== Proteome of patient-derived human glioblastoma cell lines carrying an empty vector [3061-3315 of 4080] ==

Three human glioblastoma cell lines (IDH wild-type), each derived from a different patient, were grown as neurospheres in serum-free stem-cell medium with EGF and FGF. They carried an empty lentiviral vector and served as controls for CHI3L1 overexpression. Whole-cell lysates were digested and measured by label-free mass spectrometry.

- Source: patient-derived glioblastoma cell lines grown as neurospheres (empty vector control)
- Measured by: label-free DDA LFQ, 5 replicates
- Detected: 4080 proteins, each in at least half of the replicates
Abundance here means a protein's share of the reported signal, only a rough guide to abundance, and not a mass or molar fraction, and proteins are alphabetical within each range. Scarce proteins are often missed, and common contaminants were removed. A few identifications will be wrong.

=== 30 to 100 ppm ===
{"Gene": "IWS1", "Protein": "Protein IWS1 homolog"}

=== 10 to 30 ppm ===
{"Gene": "ACTN2", "Description": "Alpha-actinin-2"}
{"Gene": "AGAP1", "Description": "Arf-GAP with GTPase, ANK repeat and PH domain-containing protein 1"}
{"Gene": "AGO1", "Description": "Protein argonaute-1"}
{"Gene": "AIDA", "Description": "Axin interactor, dorsalization-associated protein"}
{"Gene": "AIF1L", "Description": "Allograft inflammatory factor 1-like"}
{"Gene": "ALG1", "Description": "Chitobiosyldiphosphodolichol beta-mannosyltransferase"}
{"Gene": "ALG12", "Description": "Dol-P-Man:Man(7)GlcNAc(2)-PP-Dol alpha-1,6-mannosyltransferase"}
{"Gene": "ARB2A", "Description": "Cotranscriptional regulator ARB2A"}
{"Gene": "ARHGAP17", "Description": "Rho GTPase-activating protein 17"}
{"Gene": "ARHGEF6", "Description": "Rho guanine nucleotide exchange factor 6"}
{"Gene": "ARL2BP", "Description": "ADP-ribosylation factor-like protein 2-binding protein"}
{"Gene": "ARMC10", "Description": "Armadillo repeat-containing protein 10"}
{"Gene": "ARPP19", "Description": "cAMP-regulated phosphoprotein 19"}
{"Gene": "ASAP1", "Description": "Arf-GAP with SH3 domain, ANK repeat and PH domain-containing protein 1"}
{"Gene": "ASL", "Description": "Argininosuccinate lyase"}
{"Gene": "ASPSCR1", "Description": "Tether containing UBX domain for GLUT4"}
{"Gene": "ATF7", "Description": "Cyclic AMP-dependent transcription factor ATF-7"}
{"Gene": "ATG4B", "Description": "Cysteine protease ATG4B"}
{"Gene": "ATG7", "Description": "Ubiquitin-like modifier-activating enzyme ATG7"}
{"Gene": "ATG9A", "Description": "Autophagy-related protein 9A"}
{"Gene": "ATP2B4", "Description": "Plasma membrane calcium-transporting ATPase 4"}
{"Gene": "AVL9", "Description": "Late secretory pathway protein AVL9 homolog"}
{"Gene": "B3GAT3", "Description": "Galactosylgalactosylxylosylprotein 3-beta-glucuronosyltransferase 3"}
{"Gene": "BABAM1", "Description": "BRISC and BRCA1-A complex member 1"}
{"Gene": "BABAM2", "Description": "BRISC and BRCA1-A complex member 2"}
{"Gene": "BCS1L", "Description": "Mitochondrial chaperone BCS1"}
{"Gene": "BICD1", "Description": "Protein bicaudal D homolog 1"}
{"Gene": "BMI1", "Description": "Polycomb complex protein BMI-1"}
{"Gene": "BNIP2", "Description": "BCL2/adenovirus E1B 19 kDa protein-interacting protein 2"}
{"Gene": "BTAF1", "Description": "TATA-binding protein-associated factor 172"}
{"Gene": "C11orf68", "Description": "UPF0696 protein C11orf68"}
{"Gene": "CAMSAP2", "Description": "Calmodulin-regulated spectrin-associated protein 2"}
{"Gene": "CCDC22", "Description": "Coiled-coil domain-containing protein 22"}
{"Gene": "CCDC51", "Description": "Mitochondrial potassium channel"}
{"Gene": "CCDC97", "Description": "Coiled-coil domain-containing protein 97"}
{"Gene": "CCNT1", "Description": "Cyclin-T1"}
{"Gene": "CD99", "Description": "CD99 antigen"}
{"Gene": "CEBPZ", "Description": "CCAAT/enhancer-binding protein zeta"}
{"Gene": "CFAP298", "Description": "Cilia- and flagella-associated protein 298"}
{"Gene": "CGNL1", "Description": "Cingulin-like protein 1"}
{"Gene": "CHID1", "Description": "Chitinase domain-containing protein 1"}
{"Gene": "CHMP1A", "Description": "Charged multivesicular body protein 1a"}
{"Gene": "CLCC1", "Description": "Chloride channel CLIC-like protein 1"}
{"Gene": "CLUH", "Description": "Clustered mitochondria protein homolog"}
{"Gene": "CNOT3", "Description": "CCR4-NOT transcription complex subunit 3"}
{"Gene": "CNST", "Description": "Consortin"}
{"Gene": "COG5", "Description": "Conserved oligomeric Golgi complex subunit 5"}
{"Gene": "COL4A1", "Description": "Collagen alpha-1(IV) chain"}
{"Gene": "CSNK1E", "Description": "Casein kinase I isoform epsilon"}
{"Gene": "CSTF3", "Description": "Cleavage stimulation factor subunit 3"}
{"Gene": "CTNND2", "Description": "Catenin delta-2"}
{"Gene": "DCAF11", "Description": "DDB1- and CUL4-associated factor 11"}
{"Gene": "DCAF8", "Description": "DDB1- and CUL4-associated factor 8"}
{"Gene": "DDX27", "Description": "Probable ATP-dependent RNA helicase DDX27"}
{"Gene": "DDX54", "Description": "ATP-dependent RNA helicase DDX54"}
{"Gene": "DHX16", "Description": "Pre-mRNA-splicing factor ATP-dependent RNA helicase DHX16"}
{"Gene": "DHX8", "Description": "ATP-dependent RNA helicase DHX8"}
{"Gene": "DIDO1", "Description": "Death-inducer obliterator 1"}
{"Gene": "DLGAP4", "Description": "Disks large-associated protein 4"}
{"Gene": "DMAC2L", "Description": "ATP synthase subunit s, mitochondrial"}
{"Gene": "DMAP1", "Description": "DNA methyltransferase 1-associated protein 1"}
{"Gene": "DNAAF10", "Description": "Dynein axonemal assembly factor 10"}
{"Gene": "DNAJB2", "Description": "DnaJ homolog subfamily B member 2"}
{"Gene": "DNAJC17", "Description": "DnaJ homolog subfamily C member 17"}
{"Gene": "DNAJC2", "Description": "DnaJ homolog subfamily C member 2"}
{"Gene": "DPF2", "Description": "Zinc finger protein ubi-d4"}
{"Gene": "DUS3L", "Description": "tRNA-dihydrouridine(47) synthase [NAD(P)(+)]-like"}
{"Gene": "DYRK1A", "Description": "Dual specificity tyrosine-phosphorylation-regulated kinase 1A"}
{"Gene": "ELMO2", "Description": "Engulfment and cell motility protein 2"}
{"Gene": "EXD2", "Description": "Exonuclease 3'-5' domain-containing protein 2"}
{"Gene": "EXOC5", "Description": "Exocyst complex component 5"}
{"Gene": "F3", "Description": "Tissue factor"}
{"Gene": "FLYWCH2", "Description": "FLYWCH family member 2"}
{"Gene": "FSD1", "Description": "Fibronectin type III and SPRY domain-containing protein 1"}
{"Gene": "GAB1", "Description": "GRB2-associated-binding protein 1"}
{"Gene": "GCAT", "Description": "2-amino-3-ketobutyrate coenzyme A ligase, mitochondrial"}
{"Gene": "GGT7", "Description": "Glutathione hydrolase 7"}
{"Gene": "GID8", "Description": "Glucose-induced degradation protein 8 homolog"}
{"Gene": "GINS4", "Description": "DNA replication complex GINS protein SLD5"}
{"Gene": "GOLGB1", "Description": "Golgin subfamily B member 1"}
{"Gene": "GOPC", "Description": "Golgi-associated PDZ and coiled-coil motif-containing protein"}
{"Gene": "GOSR2", "Description": "Golgi SNAP receptor complex member 2"}
{"Gene": "GPALPP1", "Description": "GPALPP motifs-containing protein 1"}
{"Gene": "GPR107", "Description": "Protein GPR107"}
{"Gene": "GRN", "Description": "Progranulin"}
{"Gene": "GSK3A", "Description": "Glycogen synthase kinase-3 alpha"}
{"Gene": "GTF2E1", "Description": "General transcription factor IIE subunit 1"}
{"Gene": "GYS1", "Description": "Glycogen [starch] synthase, muscle"}
{"Gene": "HMG20A", "Description": "High mobility group protein 20A"}
{"Gene": "HSDL1", "Description": "Inactive hydroxysteroid dehydrogenase-like protein 1"}
{"Gene": "HSPA4L", "Description": "Heat shock 70 kDa protein 4L"}
{"Gene": "ILK", "Description": "Scaffold protein ILK"}
{"Gene": "INPPL1", "Description": "Phosphatidylinositol 3,4,5-trisphosphate 5-phosphatase 2"}
{"Gene": "INTS5", "Description": "Integrator complex subunit 5"}
{"Gene": "ISCU", "Description": "Iron-sulfur cluster assembly enzyme ISCU"}
{"Gene": "ITPR2", "Description": "Inositol 1,4,5-trisphosphate-gated calcium channel ITPR2"}
{"Gene": "KANK1", "Description": "KN motif and ankyrin repeat domain-containing protein 1"}
{"Gene": "KDM3B", "Description": "Lysine-specific demethylase 3B"}
{"Gene": "KIAA1143", "Description": "Uncharacterized protein KIAA1143"}
{"Gene": "KIAA2013", "Description": "Uncharacterized protein KIAA2013"}
{"Gene": "KLC2", "Description": "Kinesin light chain 2"}
{"Gene": "LACTB", "Description": "Serine beta-lactamase-like protein LACTB, mitochondrial"}
{"Gene": "LRRFIP1", "Description": "Leucine-rich repeat flightless-interacting protein 1"}
{"Gene": "LSM14B", "Description": "Protein LSM14 homolog B"}
{"Gene": "LZTS1", "Description": "Leucine zipper putative tumor suppressor 1"}
{"Gene": "MAOB", "Description": "Amine oxidase [flavin-containing] B"}
{"Gene": "MAP4K4", "Description": "Mitogen-activated protein kinase kinase kinase kinase 4"}
{"Gene": "MAP7D1", "Description": "MAP7 domain-containing protein 1"}
{"Gene": "MAPKAPK2", "Description": "MAP kinase-activated protein kinase 2"}
{"Gene": "METTL14", "Description": "N(6)-adenosine-methyltransferase non-catalytic subunit METTL14"}
{"Gene": "MFAP4", "Description": "Microfibril-associated glycoprotein 4"}
{"Gene": "MICU1", "Description": "Calcium uptake protein 1, mitochondrial"}
{"Gene": "MMGT1", "Description": "ER membrane protein complex subunit 5"}
{"Gene": "MRI1", "Description": "Methylthioribose-1-phosphate isomerase"}
{"Gene": "MRPL10", "Description": "Large ribosomal subunit protein uL10m"}
{"Gene": "MRPL32", "Description": "Large ribosomal subunit protein bL32m"}
{"Gene": "MRPL35", "Description": "Large ribosomal subunit protein bL35m"}
{"Gene": "MRPS14", "Description": "Small ribosomal subunit protein uS14m"}
{"Gene": "MRPS6", "Description": "Small ribosomal subunit protein bS6m"}
{"Gene": "MSRA", "Description": "Mitochondrial peptide methionine sulfoxide reductase"}
{"Gene": "MYO18A", "Description": "Unconventional myosin-XVIIIa"}
{"Gene": "NAA25", "Description": "N-alpha-acetyltransferase 25, NatB auxiliary subunit"}
{"Gene": "NCALD", "Description": "Neurocalcin-delta"}
{"Gene": "NDUFV3", "Description": "NADH dehydrogenase [ubiquinone] flavoprotein 3, mitochondrial"}
{"Gene": "NIPBL", "Description": "Nipped-B-like protein"}
{"Gene": "NKIRAS2", "Description": "NF-kappa-B inhibitor-interacting Ras-like protein 2"}
{"Gene": "NOL6", "Description": "Nucleolar protein 6"}
{"Gene": "NOM1", "Description": "Nucleolar MIF4G domain-containing protein 1"}
{"Gene": "NR2C2AP", "Description": "Nuclear receptor 2C2-associated protein"}
{"Gene": "NRF1", "Description": "Nuclear respiratory factor 1"}
{"Gene": "NSMCE1", "Description": "Non-structural maintenance of chromosomes element 1 homolog"}
{"Gene": "NUP107", "Description": "Nuclear pore complex protein Nup107"}
{"Gene": "NUP35", "Description": "Nucleoporin NUP35"}
{"Gene": "OSBPL6", "Description": "Oxysterol-binding protein-related protein 6"}
{"Gene": "OSGEPL1", "Description": "tRNA N6-adenosine threonylcarbamoyltransferase, mitochondrial"}
{"Gene": "OVCA2", "Description": "Esterase OVCA2"}
{"Gene": "PAK1", "Description": "Serine/threonine-protein kinase PAK 1"}
{"Gene": "PALM2AKAP2", "Description": "PALM2-AKAP2 fusion protein"}
{"Gene": "PALS2", "Description": "Protein PALS2"}
{"Gene": "PCBD2", "Description": "Pterin-4-alpha-carbinolamine dehydratase 2"}
{"Gene": "PCOLCE", "Description": "Procollagen C-endopeptidase enhancer 1"}
{"Gene": "PDLIM5", "Description": "PDZ and LIM domain protein 5"}
{"Gene": "PDPK1", "Description": "3-phosphoinositide-dependent protein kinase 1"}
{"Gene": "PEX14", "Description": "Peroxisomal membrane protein PEX14"}
{"Gene": "PI4K2A", "Description": "Phosphatidylinositol 4-kinase type 2-alpha"}
{"Gene": "PIGT", "Description": "GPI-anchor transamidase component PIGT"}
{"Gene": "PIR", "Description": "Pirin"}
{"Gene": "PLCB3", "Description": "1-phosphatidylinositol 4,5-bisphosphate phosphodiesterase beta-3"}
{"Gene": "PLXNA1", "Description": "Plexin-A1"}
{"Gene": "PMM2", "Description": "Phosphomannomutase 2"}
{"Gene": "PNPLA6", "Description": "Patatin-like phospholipase domain-containing protein 6"}
{"Gene": "POLD1", "Description": "DNA polymerase delta catalytic subunit"}
{"Gene": "POLD3", "Description": "DNA polymerase delta subunit 3"}
{"Gene": "POLR1A", "Description": "DNA-directed RNA polymerase I subunit RPA1"}
{"Gene": "POM121C", "Description": "Nuclear envelope pore membrane protein POM 121C"}
{"Gene": "PPFIBP1", "Description": "Liprin-beta-1"}
{"Gene": "PPIC", "Description": "Peptidyl-prolyl cis-trans isomerase C"}
{"Gene": "PPP1R18", "Description": "Phostensin"}
{"Gene": "PPP6R3", "Description": "Serine/threonine-protein phosphatase 6 regulatory subunit 3"}
{"Gene": "PPWD1", "Description": "Peptidylprolyl isomerase domain and WD repeat-containing protein 1"}
{"Gene": "PRCC", "Description": "Proline-rich protein PRCC"}
{"Gene": "PSMG3", "Description": "Proteasome assembly chaperone 3"}
{"Gene": "PTPN12", "Description": "Tyrosine-protein phosphatase non-receptor type 12"}
{"Gene": "PUM1", "Description": "Pumilio homolog 1"}
{"Gene": "PUS1", "Description": "Pseudouridylate synthase 1 homolog"}
{"Gene": "QTRT1", "Description": "Queuine tRNA-ribosyltransferase catalytic subunit 1"}
{"Gene": "RAB22A", "Description": "Ras-related protein Rab-22A"}
{"Gene": "RAB2B", "Description": "Ras-related protein Rab-2B"}
{"Gene": "RAB39B", "Description": "Ras-related protein Rab-39B"}
{"Gene": "RAB3A", "Description": "Ras-related protein Rab-3A"}
{"Gene": "RALGAPB", "Description": "Ral GTPase-activating protein subunit beta"}
{"Gene": "RAMAC", "Description": "RNA guanine-N7 methyltransferase activating subunit"}
{"Gene": "RAP2B", "Description": "Ras-related protein Rap-2b"}
{"Gene": "RB1", "Description": "Retinoblastoma-associated protein"}
{"Gene": "RBMXL1", "Description": "RNA binding motif protein, X-linked-like-1"}
{"Gene": "REPIN1", "Description": "DNA-binding protein REPIN1"}
{"Gene": "RETSAT", "Description": "All-trans-retinol 13,14-reductase"}
{"Gene": "RNASET2", "Description": "Ribonuclease T2"}
{"Gene": "ROCK1", "Description": "Rho-associated protein kinase 1"}
{"Gene": "RPRD2", "Description": "Regulation of nuclear pre-mRNA domain-containing protein 2"}
{"Gene": "RUFY3", "Description": "Protein RUFY3"}
{"Gene": "SAP30", "Description": "Histone deacetylase complex subunit SAP30"}
{"Gene": "SARM1", "Description": "NAD(+) hydrolase SARM1"}
{"Gene": "SBF1", "Description": "Myotubularin-related protein 5"}
{"Gene": "SCG2", "Description": "Secretogranin-2"}
{"Gene": "SCYL1", "Description": "N-terminal kinase-like protein"}
{"Gene": "SDR39U1", "Description": "Epimerase family protein SDR39U1"}
{"Gene": "SEC24B", "Description": "Protein transport protein Sec24B"}
{"Gene": "SEC61G", "Description": "Protein transport protein Sec61 subunit gamma"}
{"Gene": "SH3KBP1", "Description": "SH3 domain-containing kinase-binding protein 1"}
{"Gene": "SKIC2", "Description": "Superkiller complex protein 2"}
{"Gene": "SLC30A1", "Description": "Proton-coupled zinc antiporter SLC30A1"}
{"Gene": "SLC35E1", "Description": "Solute carrier family 35 member E1"}
{"Gene": "SMAP1", "Description": "Stromal membrane-associated protein 1"}
{"Gene": "SMPD4", "Description": "Sphingomyelin phosphodiesterase 4"}
{"Gene": "SNAP29", "Description": "Synaptosomal-associated protein 29"}
{"Gene": "SNAPIN", "Description": "SNARE-associated protein Snapin"}
{"Gene": "SNX9", "Description": "Sorting nexin-9"}
{"Gene": "SOX21", "Description": "Transcription factor SOX-21"}
{"Gene": "SPAST", "Description": "Spastin"}
{"Gene": "SPATS2L", "Description": "SPATS2-like protein"}
{"Gene": "SPHK2", "Description": "Sphingosine kinase 2"}
{"Gene": "SPTLC1", "Description": "Serine palmitoyltransferase 1"}
{"Gene": "SRR", "Description": "Serine racemase"}
{"Gene": "STAG1", "Description": "Cohesin subunit SA-1"}
{"Gene": "STAM2", "Description": "Signal transducing adapter molecule 2"}
{"Gene": "STK3", "Description": "Serine/threonine-protein kinase 3"}
{"Gene": "STK4", "Description": "Serine/threonine-protein kinase 4"}
{"Gene": "STOM", "Description": "Stomatin"}
{"Gene": "STRIP1", "Description": "Striatin-interacting protein 1"}
{"Gene": "STX16", "Description": "Syntaxin-16"}
{"Gene": "STX7", "Description": "Syntaxin-7"}
{"Gene": "STXBP1", "Description": "Syntaxin-binding protein 1"}
{"Gene": "SURF1", "Description": "Surfeit locus protein 1"}
{"Gene": "TASOR", "Description": "Protein TASOR"}
{"Gene": "TAX1BP3", "Description": "Tax1-binding protein 3"}
{"Gene": "THOC1", "Description": "THO complex subunit 1"}
{"Gene": "THUMPD3", "Description": "tRNA (guanine(6)-N(2))-methyltransferase THUMP3"}
{"Gene": "TIMM10", "Description": "Mitochondrial import inner membrane translocase subunit Tim10"}
{"Gene": "TMEM263", "Description": "Transmembrane protein 263"}
{"Gene": "TMEM30A", "Description": "Cell cycle control protein 50A"}
{"Gene": "TMLHE", "Description": "Trimethyllysine dioxygenase, mitochondrial"}
{"Gene": "TNKS1BP1", "Description": "182 kDa tankyrase-1-binding protein"}
{"Gene": "TOMM5", "Description": "Mitochondrial import receptor subunit TOM5 homolog"}
{"Gene": "TOX4", "Description": "TOX high mobility group box family member 4"}
{"Gene": "TRAF2", "Description": "TNF receptor-associated factor 2"}
{"Gene": "TRAFD1", "Description": "TRAF-type zinc finger domain-containing protein 1"}
{"Gene": "TRIM2", "Description": "Tripartite motif-containing protein 2"}
{"Gene": "TRIP12", "Description": "E3 ubiquitin-protein ligase TRIP12"}
{"Gene": "TRIP13", "Description": "Pachytene checkpoint protein 2 homolog"}
{"Gene": "TST", "Description": "Thiosulfate sulfurtransferase"}
{"Gene": "TXNDC9", "Description": "Thioredoxin domain-containing protein 9"}
{"Gene": "UBE2L6", "Description": "Ubiquitin/ISG15-conjugating enzyme E2 L6"}
{"Gene": "UFSP2", "Description": "Ufm1-specific protease 2"}
{"Gene": "UNC45A", "Description": "Protein unc-45 homolog A"}
{"Gene": "UNK", "Description": "RING finger protein unkempt homolog"}
{"Gene": "UPF2", "Description": "Regulator of nonsense transcripts 2"}
{"Gene": "UQCC2", "Description": "Ubiquinol-cytochrome c reductase complex assembly factor 2"}
{"Gene": "USP24", "Description": "Ubiquitin carboxyl-terminal hydrolase 24"}
{"Gene": "VPS11", "Description": "Vacuolar protein sorting-associated protein 11 homolog"}
{"Gene": "VPS50", "Description": "Syndetin"}
{"Gene": "WDR26", "Description": "WD repeat-containing protein 26"}
{"Gene": "WDR37", "Description": "WD repeat-containing protein 37"}
{"Gene": "WTAP", "Description": "Pre-mRNA-splicing regulator WTAP"}
{"Gene": "XPNPEP3", "Description": "Xaa-Pro aminopeptidase 3"}
{"Gene": "YES1", "Description": "Tyrosine-protein kinase Yes"}
{"Gene": "YTHDF1", "Description": "YTH domain-containing family protein 1"}
{"Gene": "ZFP91", "Description": "E3 ubiquitin-protein ligase ZFP91"}
{"Gene": "ZMYM3", "Description": "Zinc finger MYM-type protein 3"}
{"Gene": "ZMYND8", "Description": "MYND-type zinc finger-containing chromatin reader ZMYND8"}
{"Gene": "ZNF579", "Description": "Zinc finger protein 579"}
{"Gene": "ZNF629", "Description": "Zinc finger protein 629"}
{"Gene": "ZNF830", "Description": "Zinc finger protein 830"}
{"Gene": "ZNF91/ZNF808", "Description": "Zinc finger protein 91"}